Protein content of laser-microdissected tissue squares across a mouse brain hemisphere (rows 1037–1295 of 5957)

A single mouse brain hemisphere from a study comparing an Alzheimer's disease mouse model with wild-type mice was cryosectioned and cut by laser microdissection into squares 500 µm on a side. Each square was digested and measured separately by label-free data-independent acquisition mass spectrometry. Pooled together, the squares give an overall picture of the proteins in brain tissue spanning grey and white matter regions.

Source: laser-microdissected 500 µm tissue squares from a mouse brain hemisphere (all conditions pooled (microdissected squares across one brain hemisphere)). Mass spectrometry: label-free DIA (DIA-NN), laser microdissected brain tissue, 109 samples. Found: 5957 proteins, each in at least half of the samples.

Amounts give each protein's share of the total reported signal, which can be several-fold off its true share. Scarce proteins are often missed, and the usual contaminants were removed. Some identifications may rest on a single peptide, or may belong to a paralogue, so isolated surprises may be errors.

Dpp3 (Dipeptidyl peptidase 3) [Q99KK7]: 170 ppm; Cpne5 (Copine-5) [Q8JZW4]: 170 ppm; Lmnb1 (Lamin-B1) [P14733]: 170 ppm; Farsb (Phenylalanine--tRNA ligase beta subunit) [Q9WUA2]: 170 ppm; Rpl7a (Large ribosomal subunit protein eL8) [P12970]: 170 ppm, seen in 101 of 109; Camk1 (Calcium/calmodulin-dependent protein kinase type 1) [Q91YS8]: 170 ppm; Itpr1 (Inositol 1,4,5-trisphosphate-gated calcium channel ITPR1) [P11881]: 170 ppm; Gps1 (COP9 signalosome complex subunit 1) [Q99LD4]: 170 ppm; Fundc2 (FUN14 domain-containing protein 2) [Q9D6K8]: 170 ppm, seen in 105 of 109; Acyp1 (Acylphosphatase-1) [P56376]: 170 ppm, seen in 107 of 109; Rogdi (Protein rogdi homolog) [Q3TDK6]: 170 ppm; Cnksr2 (Connector enhancer of kinase suppressor of ras 2) [Q80YA9]: 170 ppm; Fubp1 (Far upstream element-binding protein 1) [Q91WJ8]: 170 ppm; H1-5 (Histone H1.5) [P43276]: 170 ppm, seen in 98 of 109; Rapgef2 (Rap guanine nucleotide exchange factor 2) [Q8CHG7]: 170 ppm; Xpo1 (Exportin-1) [Q6P5F9]: 170 ppm; Lamtor3 (Ragulator complex protein LAMTOR3) [O88653]: 170 ppm; Mff (Mitochondrial fission factor) [Q6PCP5]: 170 ppm; Alg2 (Alpha-1,3/1,6-mannosyltransferase ALG2) [Q9DBE8]: 170 ppm; Ctsd (Cathepsin D) [P18242]: 170 ppm, seen in 107 of 109; Ank3 (Ankyrin-3) [G5E8K5]: 170 ppm; Gpt (Alanine aminotransferase 1) [Q8QZR5]: 170 ppm; Kars1 (Lysine--tRNA ligase) [Q99MN1]: 170 ppm; Bsg (Basigin) [P18572]: 170 ppm, seen in 106 of 109; Dpysl5 (Dihydropyrimidinase-related protein 5) [Q9EQF6]: 170 ppm.
Slc7a11 (Cystine/glutamate transporter) [Q9WTR6]: 170 ppm; Stk39 (STE20/SPS1-related proline-alanine-rich protein kinase) [Q9Z1W9]: 170 ppm; Ptprd (Receptor-type tyrosine-protein phosphatase delta) [Q64487]: 170 ppm; Adam23 (Disintegrin and metalloproteinase domain-containing protein 23) [Q9R1V7]: 160 ppm; Ndufb2 (NADH dehydrogenase [ubiquinone] 1 beta subcomplex subunit 2, mitochondrial) [Q9CPU2]: 160 ppm, seen in 84 of 109; Arl8a (ADP-ribosylation factor-like protein 8A) [Q8VEH3]: 160 ppm; Gabarapl2 (Gamma-aminobutyric acid receptor-associated protein-like 2) [P60521]: 160 ppm; Ryr2 (Ryanodine receptor 2) [E9Q401]: 160 ppm; Rps25 (Small ribosomal subunit protein eS25) [P62852]: 160 ppm, seen in 107 of 109; Hcn2 (Potassium/sodium hyperpolarization-activated cyclic nucleotide-gated channel 2) [O88703]: 160 ppm, seen in 107 of 109; Csnk2a1 (Casein kinase II subunit alpha) [Q60737]: 160 ppm; Anxa7 (Annexin A7) [Q07076]: 160 ppm; Nans (N-acetylneuraminate-9-phosphate synthase) [Q99J77]: 160 ppm; Mthfd1l (Monofunctional C1-tetrahydrofolate synthase, mitochondrial) [Q3V3R1]: 160 ppm; Abi2 (Abl interactor 2) [P62484]: 160 ppm; Micu3 (Calcium uptake protein 3, mitochondrial) [Q9CTY5]: 160 ppm; Coasy (Bifunctional coenzyme A synthase) [Q9DBL7]: 160 ppm; Ogt (UDP-N-acetylglucosamine--peptide N-acetylglucosaminyltransferase 110 kDa subunit) [Q8CGY8]: 160 ppm; Cirbp (Cold-inducible RNA-binding protein) [P60824]: 160 ppm; Pcmt1 (Protein-L-isoaspartate(D-aspartate) O-methyltransferase) [P23506]: 160 ppm; Prmt1 (Protein arginine N-methyltransferase 1) [Q9JIF0]: 160 ppm; Plcxd3 (PI-PLC X domain-containing protein 3) [Q8BLJ3]: 160 ppm; Gad1 (Glutamate decarboxylase 1) [P48318]: 160 ppm; Ubqln2 (Ubiquilin-2) [Q9QZM0]: 160 ppm; Rpl36 (Large ribosomal subunit protein eL36) [P47964]: 160 ppm, seen in 92 of 109.
Abi1 (Abl interactor 1) [Q8CBW3]: 160 ppm; Clip2 (CAP-Gly domain-containing linker protein 2) [Q9Z0H8]: 160 ppm; Map2k1 (Dual specificity mitogen-activated protein kinase kinase 1) [P31938]: 160 ppm; Ndufb8 (NADH dehydrogenase [ubiquinone] 1 beta subcomplex subunit 8, mitochondrial) [Q9D6J5]: 160 ppm, seen in 107 of 109; Dars1 (Aspartate--tRNA ligase, cytoplasmic) [Q922B2]: 160 ppm; Etl4 (Enhancer trap locus 4) [E9QAU4]: 160 ppm; Smap2 (Stromal membrane-associated protein 2) [Q7TN29]: 160 ppm, seen in 107 of 109; Epha4 (Ephrin type-A receptor 4) [Q03137]: 160 ppm; Vcl (Vinculin) [Q64727]: 160 ppm; Sort1 (Sortilin) [Q6PHU5]: 160 ppm; Tmed9 (Transmembrane emp24 domain-containing protein 9) [Q99KF1]: 160 ppm; Pip4k2b (Phosphatidylinositol 5-phosphate 4-kinase type-2 beta) [Q80XI4]: 160 ppm; Trim3 (Tripartite motif-containing protein 3) [Q9R1R2]: 160 ppm; Grin1 (Glutamate receptor ionotropic, NMDA 1) [P35438]: 160 ppm, seen in 107 of 109; Rab8b (Ras-related protein Rab-8B) [P61028]: 160 ppm; Cdh13 (Cadherin-13) [Q9WTR5]: 160 ppm; Nipsnap2 (Protein NipSnap homolog 2) [O55126]: 160 ppm; Actn2 (Alpha-actinin-2) [Q9JI91]: 160 ppm, seen in 103 of 109; Pdcd6ip (Programmed cell death 6-interacting protein) [Q9WU78]: 160 ppm; Shank3 (SH3 and multiple ankyrin repeat domains protein 3) [Q4ACU6]: 160 ppm; Aimp2 (Aminoacyl tRNA synthase complex-interacting multifunctional protein 2) [Q8R010]: 160 ppm; Trim46 (Tripartite motif-containing protein 46) [Q7TNM2]: 160 ppm; Prpsap1 (Phosphoribosyl pyrophosphate synthase-associated protein 1) [Q9D0M1]: 160 ppm; Bag6 (Large proline-rich protein BAG6) [Q9Z1R2]: 160 ppm; Taldo1 (Transaldolase) [Q93092]: 160 ppm.
Coro1c (Coronin-1C) [Q9WUM4]: 160 ppm; Gdap1 (Ganglioside-induced differentiation-associated protein 1) [O88741]: 160 ppm; Nsdhl (Sterol-4-alpha-carboxylate 3-dehydrogenase, decarboxylating) [Q9R1J0]: 160 ppm; Myadm (Myeloid-associated differentiation marker) [O35682]: 160 ppm; Hycc2 (Hyccin 2) [Q8C729]: 160 ppm; Nt5c (5'(3')-deoxyribonucleotidase, cytosolic type) [Q9JM14]: 160 ppm; Vars1 (Valine--tRNA ligase) [Q9Z1Q9]: 160 ppm; Alyref (THO complex subunit 4) [O08583]: 160 ppm, seen in 107 of 109; Vamp1 (Vesicle-associated membrane protein 1) [Q62442]: 160 ppm, seen in 104 of 109; Iqsec1 (IQ motif and SEC7 domain-containing protein 1) [Q8R0S2]: 160 ppm; Tln2 (Talin-2) [Q71LX4]: 160 ppm; Psma1 (Proteasome subunit alpha type-1) [Q9R1P4]: 160 ppm, seen in 106 of 109; Actn4 (Alpha-actinin-4) [P57780]: 160 ppm; Atp2b3 (Calcium-transporting ATPase) [A2ALL9]: 160 ppm; Psmb7 (Proteasome subunit beta type-7) [P70195]: 160 ppm; Nucb1 (Nucleobindin-1) [Q02819]: 160 ppm; Rps15a (Small ribosomal subunit protein uS8) [P62245]: 150 ppm; Cul3 (Cullin-3) [Q9JLV5]: 150 ppm; Arcn1 (Coatomer subunit delta) [Q5XJY5]: 150 ppm; Fau (Ubiquitin-like FUBI-ribosomal protein eS30 fusion protein) [P62862]: 150 ppm, seen in 89 of 109; Nt5m (5'(3')-deoxyribonucleotidase, mitochondrial) [Q8VCE6]: 150 ppm; Adgrl3 (Adhesion G protein-coupled receptor L3) [Q80TS3]: 150 ppm; Ccdc22 (Coiled-coil domain-containing protein 22) [Q9JIG7]: 150 ppm; Rab3gap2 (Rab3 GTPase-activating protein non-catalytic subunit) [Q8BMG7]: 150 ppm; Ksr1 (Kinase suppressor of Ras 1) [Q61097]: 150 ppm.
Nln (Neurolysin, mitochondrial) [Q91YP2]: 150 ppm; Reep2 (Receptor expression-enhancing protein 2) [Q8VCD6]: 150 ppm; Usp46 (Ubiquitin carboxyl-terminal hydrolase 46) [P62069]: 150 ppm; Pld3 (5'-3' exonuclease PLD3) [O35405]: 150 ppm, seen in 106 of 109; Snx12 (Sorting nexin-12) [O70493]: 150 ppm, seen in 106 of 109; Myl6 (Myosin light polypeptide 6) [Q60605]: 150 ppm; Cttnbp2 (Cortactin-binding protein 2) [B9EJA2]: 150 ppm; Crkl (Crk-like protein) [P47941]: 150 ppm, seen in 100 of 109; Aldh3a2 (Aldehyde dehydrogenase family 3 member A2) [P47740]: 150 ppm; Psmc1 (26S proteasome regulatory subunit 4) [P62192]: 150 ppm; Wbp2 (WW domain-binding protein 2) [P97765]: 150 ppm, seen in 107 of 109; Plpbp (Pyridoxal phosphate homeostasis protein) [Q9Z2Y8]: 150 ppm; Pex5l (PEX5-related protein) [Q8C437]: 150 ppm; Ccdc136 (Coiled-coil domain-containing protein 136) [Q3TVA9]: 150 ppm; Ptpn11 (Tyrosine-protein phosphatase non-receptor type 11) [P35235]: 150 ppm; Naxd (ATP-dependent (S)-NAD(P)H-hydrate dehydratase) [Q9CZ42]: 150 ppm; Rpl27 (Large ribosomal subunit protein eL27) [P61358]: 150 ppm, seen in 103 of 109; Actr3b (Actin-related protein 3B) [Q641P0]: 150 ppm, seen in 108 of 109; Cyp46a1 (Cholesterol 24-hydroxylase) [Q9WVK8]: 150 ppm; Atg7 (Ubiquitin-like modifier-activating enzyme ATG7) [Q9D906]: 150 ppm; Ptpn9 (Tyrosine-protein phosphatase non-receptor type 9) [O35239]: 150 ppm; Gclc (Glutamate--cysteine ligase catalytic subunit) [P97494]: 150 ppm; Ubqln1 (Ubiquilin-1) [Q8R317]: 150 ppm, seen in 108 of 109; Vat1l (Synaptic vesicle membrane protein VAT-1 homolog-like) [Q80TB8]: 150 ppm, seen in 108 of 109; Cadm4 (Cell adhesion molecule 4) [Q8R464]: 150 ppm, seen in 100 of 109.
Hexb (Beta-hexosaminidase subunit beta) [P20060]: 150 ppm; Gria3 (Glutamate receptor 3) [Q9Z2W9]: 150 ppm; Gltp (Glycolipid transfer protein) [Q9JL62]: 150 ppm, seen in 108 of 109; Nono (Non-POU domain-containing octamer-binding protein) [Q99K48]: 150 ppm; Pdcd5 (Programmed cell death protein 5) [P56812]: 150 ppm, seen in 107 of 109; Shank2 (SH3 and multiple ankyrin repeat domains protein 2) [Q80Z38]: 150 ppm, seen in 106 of 109; S100a1 (Protein S100-A1) [P56565]: 150 ppm; Ncan (Neurocan core protein) [P55066]: 150 ppm, seen in 106 of 109; Tomm20 (Mitochondrial import receptor subunit TOM20 homolog) [Q9DCC8]: 150 ppm; Acsf2 (Medium-chain acyl-CoA ligase ACSF2, mitochondrial) [Q8VCW8]: 150 ppm; Praf2 (PRA1 family protein 2) [Q9JIG8]: 150 ppm; Mapre1 (Microtubule-associated protein RP/EB family member 1) [Q61166]: 150 ppm; Gja1 (Gap junction alpha-1 protein) [P23242]: 150 ppm; Pdk2 ([Pyruvate dehydrogenase (acetyl-transferring)] kinase isozyme 2, mitochondrial) [Q9JK42]: 150 ppm, seen in 108 of 109; Vbp1 (Prefoldin subunit 3) [P61759]: 150 ppm; Pip4k2a (Phosphatidylinositol 5-phosphate 4-kinase type-2 alpha) [O70172]: 150 ppm; Ganab (Neutral alpha-glucosidase AB) [Q8BHN3]: 150 ppm; Map6d1 (MAP6 domain-containing protein 1) [Q14BB9]: 150 ppm; Lta4h (Leukotriene A-4 hydrolase) [P24527]: 150 ppm; Afg3l2 (Mitochondrial inner membrane m-AAA protease component AFG3L2) [Q8JZQ2]: 150 ppm; Ttyh3 (Protein tweety homolog 3) [Q6P5F7]: 150 ppm; Pafah1b3 (Platelet-activating factor acetylhydrolase IB subunit alpha1) [Q61205]: 150 ppm, seen in 108 of 109; Trim2 (Tripartite motif-containing protein 2) [Q9ESN6]: 150 ppm; Ephx2 (Bifunctional epoxide hydrolase 2) [P34914]: 150 ppm; Cacna1a (Voltage-dependent P/Q-type calcium channel subunit alpha-1A) [P97445]: 150 ppm.
Csnk2a2 (Casein kinase II subunit alpha') [O54833]: 150 ppm; Myo18a (Unconventional myosin-XVIIIa) [Q9JMH9]: 150 ppm; Sec24c (Sec24-related gene family, member C (S. cerevisiae)) [G3X972]: 150 ppm; Nrcam (Neuronal cell adhesion molecule) [Q810U4]: 150 ppm, seen in 106 of 109; Gnb5 (Guanine nucleotide-binding protein subunit beta-5) [P62881]: 150 ppm; Snx1 (Sorting nexin-1) [Q9WV80]: 150 ppm, seen in 104 of 109; Rnh1 (Ribonuclease inhibitor) [Q91VI7]: 150 ppm; Suclg2 (Succinate--CoA ligase [GDP-forming] subunit beta, mitochondrial) [Q9Z2I8]: 150 ppm; Fn3krp (Ketosamine-3-kinase) [Q8K274]: 140 ppm; Exog (Nuclease EXOG, mitochondrial) [Q8C163]: 140 ppm; Trio (Triple functional domain protein) [Q0KL02]: 140 ppm; Caskin1 (Caskin-1) [Q6P9K8]: 140 ppm; Rab21 (Ras-related protein Rab-21) [P35282]: 140 ppm, seen in 103 of 109; Gatd3 (Glutamine amidotransferase-like class 1 domain-containing protein 3, mitochondrial) [Q9D172]: 140 ppm, seen in 105 of 109; Copb2 (Coatomer subunit beta') [O55029]: 140 ppm; Txnl1 (Thioredoxin-like protein 1) [Q8CDN6]: 140 ppm, seen in 104 of 109; Ptk2 (Focal adhesion kinase 1) [P34152]: 140 ppm; Hsd17b12 (Very-long-chain 3-oxoacyl-CoA reductase) [O70503]: 140 ppm; Pip5k1c (Phosphatidylinositol 4-phosphate 5-kinase type-1 gamma) [O70161]: 140 ppm; Mtdh (Protein LYRIC) [Q80WJ7]: 140 ppm; Hapln1 (Hyaluronan and proteoglycan link protein 1) [Q9QUP5]: 140 ppm; Cops5 (COP9 signalosome complex subunit 5) [O35864]: 140 ppm; Cdc37 (Hsp90 co-chaperone Cdc37) [Q61081]: 140 ppm; Myo1d (Unconventional myosin-Id) [Q5SYD0]: 140 ppm; Them4 (Acyl-coenzyme A thioesterase THEM4) [Q3UUI3]: 140 ppm.
Rpl11 (Large ribosomal subunit protein uL5) [Q9CXW4]: 140 ppm, seen in 102 of 109; Gpr158 (Metabotropic glycine receptor) [Q8C419]: 140 ppm; Tbc1d10b (TBC1 domain family member 10B) [Q8BHL3]: 140 ppm; Esd (S-formylglutathione hydrolase) [Q9R0P3]: 140 ppm, seen in 108 of 109; Tnpo2 (Transportin-2) [Q99LG2]: 140 ppm; Gcn1 (Stalled ribosome sensor GCN1) [E9PVA8]: 140 ppm; Ap3m2 (AP-3 complex subunit mu-2) [Q8R2R9]: 140 ppm; Mrpl40 (Large ribosomal subunit protein mL40) [Q9Z2Q5]: 140 ppm; Mtco1 (Cytochrome c oxidase subunit 1) [P00397]: 140 ppm; Gnl1 (Guanine nucleotide-binding protein-like 1) [P36916]: 140 ppm; Tsn (Translin) [Q62348]: 140 ppm, seen in 99 of 109; Vps16 (Vacuolar protein sorting-associated protein 16 homolog) [Q920Q4]: 140 ppm; Kbtbd11 (Kelch repeat and BTB domain-containing protein 11) [Q8BNW9]: 140 ppm; Plxna4 (Plexin-A4) [Q80UG2]: 140 ppm; Pmm1 (Phosphomannomutase 1) [O35621]: 140 ppm; Ppfia3 (Liprin-alpha-3) [P60469]: 140 ppm; Ndrg4 (Protein NDRG4) [Q8BTG7]: 140 ppm, seen in 106 of 109; Hmgcl (Hydroxymethylglutaryl-CoA lyase, mitochondrial) [P38060]: 140 ppm; Ilk (Scaffold protein ILK) [O55222]: 140 ppm; Sar1b (Small COPII coat GTPase SAR1B) [Q9CQC9]: 140 ppm; G3bp2 (Ras GTPase-activating protein-binding protein 2) [P97379]: 140 ppm; Lars1 (Leucine--tRNA ligase, cytoplasmic) [Q8BMJ2]: 140 ppm; Stx7 (Syntaxin-7) [O70439]: 140 ppm; Serpinb1a (Leukocyte elastase inhibitor A) [Q9D154]: 140 ppm; Tuba8 (Tubulin alpha-8 chain) [Q9JJZ2]: 140 ppm, seen in 103 of 109.
Cldn12 (Claudin-12) [Q9ET43]: 140 ppm, seen in 106 of 109; Psd3 (PH and SEC7 domain-containing protein 3) [Q2PFD7]: 140 ppm; Cyb5b (Cytochrome b5 type B) [Q9CQX2]: 140 ppm, seen in 98 of 109; Psmd1 (26S proteasome non-ATPase regulatory subunit 1) [Q3TXS7]: 140 ppm; Arl1 (ADP-ribosylation factor-like protein 1) [P61211]: 140 ppm; Rpl13 (Large ribosomal subunit protein eL13) [P47963]: 140 ppm, seen in 104 of 109; Pef1 (Peflin) [Q8BFY6]: 140 ppm; Ehd1 (EH domain-containing protein 1) [Q9WVK4]: 140 ppm; Ndufb11 (NADH dehydrogenase [ubiquinone] 1 beta subcomplex subunit 11, mitochondrial) [O09111]: 140 ppm, seen in 102 of 109; Dclk2 (Serine/threonine-protein kinase DCLK2) [Q6PGN3]: 140 ppm; Stxbp5 (Syntaxin-binding protein 5) [Q8K400]: 140 ppm; Sap18 (Histone deacetylase complex subunit SAP18) [O55128]: 140 ppm; Pcyox1 (Prenylcysteine oxidase 1) [Q9CQF9]: 140 ppm; Prkar1a (cAMP-dependent protein kinase type I-alpha regulatory subunit) [Q9DBC7]: 140 ppm; Syt12 (Synaptotagmin-12) [Q920N7]: 140 ppm; Lrrc57 (Leucine-rich repeat-containing protein 57) [Q9D1G5]: 140 ppm, seen in 106 of 109; Scamp5 (Secretory carrier-associated membrane protein 5) [Q9JKD3]: 140 ppm, seen in 74 of 109; Mecr (Enoyl-[acyl-carrier-protein] reductase, mitochondrial) [Q9DCS3]: 140 ppm; Acat2 (Acetyl-CoA acetyltransferase, cytosolic) [Q8CAY6]: 140 ppm; Gprin1 (G protein-regulated inducer of neurite outgrowth 1) [Q3UNH4]: 140 ppm, seen in 102 of 109; Set (Protein SET) [Q9EQU5]: 140 ppm, seen in 108 of 109; Ube2i (SUMO-conjugating enzyme UBC9) [P63280]: 140 ppm, seen in 93 of 109; Anxa3 (Annexin A3) [O35639]: 140 ppm; Gas7 (Growth arrest-specific protein 7) [Q60780]: 140 ppm; Cldn11 (Claudin-11) [Q60771]: 140 ppm, seen in 100 of 109.
Unc13a (Protein unc-13 homolog A) [Q4KUS2]: 140 ppm; Rpl10a (Large ribosomal subunit protein uL1) [P53026]: 140 ppm, seen in 108 of 109; Epn1 (Epsin-1) [Q80VP1]: 140 ppm; Dctn4 (Dynactin subunit 4) [Q8CBY8]: 140 ppm; Farsa (Phenylalanine--tRNA ligase alpha subunit) [Q8C0C7]: 140 ppm; Uggt1 (UDP-glucose:glycoprotein glucosyltransferase 1) [Q6P5E4]: 140 ppm; Trim9 (E3 ubiquitin-protein ligase TRIM9) [Q8C7M3]: 140 ppm; Mars1 (Methionine--tRNA ligase, cytoplasmic) [Q68FL6]: 140 ppm; Mat2a (S-adenosylmethionine synthase isoform type-2) [Q3THS6]: 140 ppm; Ipo9 (Importin-9) [Q91YE6]: 130 ppm; Maob (Amine oxidase [flavin-containing] B) [Q8BW75]: 130 ppm; Nsfl1c (NSFL1 cofactor p47) [Q9CZ44]: 130 ppm; Rpl9 (Large ribosomal subunit protein uL6) [P51410]: 130 ppm, seen in 108 of 109; Acsl3 (Fatty acid CoA ligase Acsl3) [Q9CZW4]: 130 ppm; Chmp3 (Charged multivesicular body protein 3) [Q9CQ10]: 130 ppm; Ak4 (Adenylate kinase 4, mitochondrial) [Q9WUR9]: 130 ppm, seen in 105 of 109; Nudt3 (Diphosphoinositol polyphosphate phosphohydrolase 1) [Q9JI46]: 130 ppm, seen in 108 of 109; Adgrl1 (Adhesion G protein-coupled receptor L1) [Q80TR1]: 130 ppm; Pdk3 ([Pyruvate dehydrogenase (acetyl-transferring)] kinase isozyme 3, mitochondrial) [Q922H2]: 130 ppm; Arhgap44 (Rho GTPase-activating protein 44) [Q5SSM3]: 130 ppm; Enoph1 (Enolase-phosphatase E1) [Q8BGB7]: 130 ppm; Oxsr1 (Serine/threonine-protein kinase OSR1) [Q6P9R2]: 130 ppm; Lrpap1 (Alpha-2-macroglobulin receptor-associated protein) [P55302]: 130 ppm; Iars1 (Isoleucine--tRNA ligase, cytoplasmic) [Q8BU30]: 130 ppm; Sh3gl3 (Endophilin-A3) [Q62421]: 130 ppm.
Ocrl (Inositol polyphosphate 5-phosphatase OCRL) [Q6NVF0]: 130 ppm; Aco1 (Cytoplasmic aconitate hydratase) [P28271]: 130 ppm; Hmox2 (Heme oxygenase 2) [O70252]: 130 ppm, seen in 105 of 109; Ide (Insulin-degrading enzyme) [Q9JHR7]: 130 ppm; Hibch (3-hydroxyisobutyryl-CoA hydrolase, mitochondrial) [Q8QZS1]: 130 ppm; Tiam2 (Rho guanine nucleotide exchange factor TIAM2) [Q6ZPF3]: 130 ppm, seen in 107 of 109; Ppp5c (Serine/threonine-protein phosphatase 5) [Q60676]: 130 ppm; Sf3b1 (Splicing factor 3B subunit 1) [Q99NB9]: 130 ppm; Scyl2 (SCY1-like protein 2) [Q8CFE4]: 130 ppm.